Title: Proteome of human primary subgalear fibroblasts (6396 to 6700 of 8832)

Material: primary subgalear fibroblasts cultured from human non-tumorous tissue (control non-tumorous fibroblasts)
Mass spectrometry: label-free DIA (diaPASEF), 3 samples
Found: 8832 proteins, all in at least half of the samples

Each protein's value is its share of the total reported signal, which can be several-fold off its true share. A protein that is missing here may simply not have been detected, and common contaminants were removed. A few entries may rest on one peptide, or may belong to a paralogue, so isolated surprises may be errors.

ZNF346; 9.3 ppm
VPS13A; 9.3 ppm
RAD9A; 9.3 ppm
TADA1; 9.3 ppm
AIRIM; 9.3 ppm
HCFC2; 9.3 ppm
LRRC75A; 9.3 ppm
MTG2; 9.3 ppm
TMEM26; 9.3 ppm
MACIR; 9.3 ppm
JMJD6; 9.3 ppm
ARSK; 9.3 ppm
PRKAA2; 9.3 ppm
MAGI2; 9.3 ppm
CBY1; 9.3 ppm
CEP63; 9.3 ppm
GFER; 9.3 ppm
ITGB1BP1; 9.2 ppm
PHYHD1; 9.2 ppm
STC2; 9.2 ppm
LIMS3/LIMS4; 9.2 ppm
MLKL; 9.2 ppm
NOP10; 9.2 ppm
AIF1L; 9.2 ppm
MBTPS2; 9.2 ppm
ARRDC1; 9.2 ppm
POLR1E; 9.2 ppm
TRMU; 9.2 ppm
FBXO3; 9.2 ppm
CPNE7; 9.2 ppm
NPR1; 9.2 ppm
TFB1M; 9.2 ppm
BET1L; 9.2 ppm
PIBF1; 9.2 ppm
STXBP4; 9.2 ppm
METTL5; 9.2 ppm
LIN9; 9.2 ppm
MDN1; 9.1 ppm
PADI2; 9.1 ppm
AKAP1; 9.1 ppm
NMRAL1; 9.1 ppm
MIDEAS; 9.1 ppm
WWP2; 9.1 ppm
TTI2; 9.1 ppm
FRMD5; 9.1 ppm
SLC38A5; 9.1 ppm
MKRN1; 9.1 ppm
FGD1; 9.1 ppm
TUSC2; 9.1 ppm
BTBD2; 9.1 ppm
CCDC12; 9.1 ppm
NOMO1; 9.1 ppm
NCKAP5L; 9.1 ppm
IL1RAP; 9.1 ppm
RGS10; 9.1 ppm
GPR68; 9.1 ppm
CCDC137; 9.1 ppm
NDC1; 9.1 ppm
CERS1; 9.1 ppm
PEG10; 9.1 ppm
PTP4A1; 9.1 ppm
DDA1; 9.1 ppm
TNFRSF1A; 9 ppm
TRIM67; 9 ppm
IFT172; 9 ppm
RAB7B; 9 ppm
DENND6A; 9 ppm
SIPA1L1; 9 ppm
NRSN2; 9 ppm
MSI2; 9 ppm
TRIM65; 9 ppm
GRB10; 9 ppm
NPHP3; 9 ppm
XYLT1; 9 ppm
KIAA1143; 9 ppm
WHR1; 9 ppm
GPCPD1; 9 ppm
FERMT3; 9 ppm
TM7SF2; 9 ppm
NUDT15; 8.9 ppm
PSMG4; 8.9 ppm
ZNF655; 8.9 ppm
CMC2; 8.9 ppm
SECISBP2L; 8.9 ppm
ZCCHC4; 8.9 ppm
MED30; 8.9 ppm
MEST; 8.9 ppm
NSMCE3; 8.9 ppm
ARL6; 8.9 ppm
EIF2AK3; 8.9 ppm
HECA; 8.9 ppm
CEMIP2; 8.9 ppm
TBC1D22B; 8.9 ppm
LRIG3; 8.9 ppm
XYLT2; 8.9 ppm
GARRE1; 8.8 ppm
ENTPD6; 8.8 ppm
RNLS; 8.8 ppm
CDKN1A; 8.8 ppm
PDCD1LG2; 8.8 ppm
ITGA3; 8.8 ppm
ENTPD4; 8.8 ppm
TSPAN9; 8.8 ppm
DAPK1; 8.8 ppm
TTC17; 8.8 ppm
HAUS4; 8.8 ppm
GPN1; 8.8 ppm
DKK3; 8.8 ppm
CEP290; 8.8 ppm
SESN3; 8.8 ppm
PAPPA; 8.8 ppm
ILRUN; 8.8 ppm
VPS54; 8.8 ppm
KCNN4; 8.8 ppm
ZFC3H1; 8.8 ppm
C2orf76; 8.8 ppm
PHACTR2; 8.7 ppm
NMRK1; 8.7 ppm
LMBR1; 8.7 ppm
ITPK1; 8.7 ppm
TMEM184B; 8.7 ppm
MLLT1; 8.7 ppm
MYEF2; 8.7 ppm
TRIM44; 8.7 ppm
SSNA1; 8.7 ppm
KIF16B; 8.7 ppm
MCFD2; 8.7 ppm
CFAP97; 8.7 ppm
MTFMT; 8.7 ppm
SLC37A4; 8.7 ppm
MANEA; 8.7 ppm
GPN3; 8.7 ppm
LYRM4; 8.7 ppm
COA4; 8.7 ppm
SPATS2; 8.7 ppm
USP32; 8.7 ppm
DPYD; 8.7 ppm
ZMAT3; 8.7 ppm
SCAF11; 8.6 ppm
CDC26; 8.6 ppm
LRWD1; 8.6 ppm
NDUFC1; 8.6 ppm
RHBDD3; 8.6 ppm
KMT2A; 8.6 ppm
SIKE1; 8.6 ppm
RYBP; 8.6 ppm
MED4; 8.6 ppm
FUNDC1; 8.6 ppm
PLA2G4C; 8.6 ppm
NBPF8/NBPF12; 8.6 ppm
MDC1; 8.6 ppm
DUSP14; 8.6 ppm
EYA4; 8.6 ppm
UPRT; 8.6 ppm
ALG14; 8.6 ppm
NSMCE1; 8.6 ppm
NDST2; 8.6 ppm
MRPL35; 8.5 ppm
POLG; 8.5 ppm
SYPL2; 8.5 ppm
SUSD5; 8.5 ppm
DDX28; 8.5 ppm
EFCAB14; 8.5 ppm
KDM6A; 8.5 ppm
AP5M1; 8.5 ppm
BMPR2; 8.5 ppm
KATNIP; 8.5 ppm
FBXO28; 8.5 ppm
SYS1; 8.5 ppm
DERPC; 8.5 ppm
SLC9A9; 8.5 ppm
LPXN; 8.5 ppm
ATP1A3; 8.5 ppm
DTWD1; 8.5 ppm
MPC1; 8.5 ppm
PLEKHJ1; 8.5 ppm
GAB1; 8.5 ppm
FCHSD2; 8.5 ppm
NHSL3; 8.5 ppm
USP40; 8.5 ppm
RCBTB2; 8.5 ppm
UTP11; 8.5 ppm
ZNF384; 8.5 ppm
UCK1; 8.5 ppm
GLE1; 8.4 ppm
CASC3; 8.4 ppm
ATF1; 8.4 ppm
MOCOS; 8.4 ppm
GPRASP2; 8.4 ppm
BTN3A1; 8.4 ppm
ABHD17C; 8.4 ppm
BANP; 8.4 ppm
ANKRD35; 8.4 ppm
UNC5B; 8.4 ppm
COLGALT2; 8.4 ppm
TSEN2; 8.4 ppm
PEX12; 8.4 ppm
PATJ; 8.4 ppm
MAST4; 8.4 ppm
RHOB; 8.4 ppm
MRTFA; 8.4 ppm
DHX35; 8.4 ppm
PIGX; 8.4 ppm
NUDT11; 8.4 ppm
TRIM27; 8.4 ppm
RPUSD3; 8.4 ppm
APOBEC3F; 8.4 ppm
RHBDD1; 8.4 ppm
USP53; 8.3 ppm
MAP2K5; 8.3 ppm
PRKAR1B; 8.3 ppm
LAMC3; 8.3 ppm
UCKL1; 8.3 ppm
RFK; 8.3 ppm
FKBP5; 8.3 ppm
ABHD17A; 8.3 ppm
IP6K1; 8.3 ppm
ADGRD1; 8.3 ppm
MATN2; 8.3 ppm
DPH2; 8.3 ppm
PDLIM3; 8.3 ppm
PPFIA2; 8.3 ppm
TNFSF9; 8.3 ppm
CCSER2; 8.3 ppm
GPRC5A; 8.3 ppm
ADIRF; 8.3 ppm
HSD17B2; 8.3 ppm
SEMA4C; 8.3 ppm
VRK2; 8.3 ppm
NLRP10; 8.3 ppm
DPH6; 8.3 ppm
MDM1; 8.3 ppm
COQ10B; 8.3 ppm
MRPL51; 8.2 ppm
MUSK; 8.2 ppm
PCDH15; 8.2 ppm
TMCO3; 8.2 ppm
STRIP2; 8.2 ppm
NSMCE2; 8.2 ppm
SH3BP5L; 8.2 ppm
POLI; 8.2 ppm
RNASEH2B; 8.2 ppm
CLEC2B; 8.2 ppm
KIAA0930; 8.2 ppm
MRFAP1; 8.2 ppm
PDK2; 8.2 ppm
CTDSP1; 8.2 ppm
ZNF260; 8.2 ppm
UBE2A; 8.2 ppm
HGFAC; 8.2 ppm
PPDPF; 8.2 ppm
ZBTB20; 8.2 ppm
PDZD11; 8.2 ppm
SLC35B1; 8.2 ppm
PLCG2; 8.2 ppm
SLC35C2; 8.2 ppm
MRPL18; 8.1 ppm
KLHDC4; 8.1 ppm
ZMYND8; 8.1 ppm
DDX59; 8.1 ppm
TRIM11; 8.1 ppm
MRPL34; 8.1 ppm
ANKRD10; 8.1 ppm
PLEKHA4; 8.1 ppm
TAPT1; 8.1 ppm
CETN3; 8.1 ppm
TMTC1; 8.1 ppm
SMUG1; 8.1 ppm
KSR1; 8.1 ppm
HAUS6; 8.1 ppm
HIRA; 8.1 ppm
RNF146; 8.1 ppm
MIF4GD; 8.1 ppm
FAR2; 8.1 ppm
ZC3H11A; 8.1 ppm
VPS9D1; 8.1 ppm
VARS2; 8.1 ppm
POLG2; 8.1 ppm
SPATA13; 8.1 ppm
CCDC71L; 8.1 ppm
GDA; 8.1 ppm
TLR4; 8.1 ppm
LIX1L; 8.1 ppm
MZT1; 8.1 ppm
TRAF7; 8.1 ppm
PBX1; 8.1 ppm
PPIL2; 8.1 ppm
MEN1; 8.1 ppm
SPATA33; 8 ppm
ABRAXAS1; 8 ppm
RNF113A; 8 ppm
SPTY2D1; 8 ppm
ERICH1; 8 ppm
PLCL1; 8 ppm
PORCN; 8 ppm
PID1; 8 ppm
RING1; 8 ppm
ERCC1; 8 ppm
NOL10; 8 ppm
CHCHD4; 8 ppm
FST; 8 ppm
NABP2; 8 ppm
SH3BP5; 8 ppm
LIAT1; 8 ppm
SMIM12; 8 ppm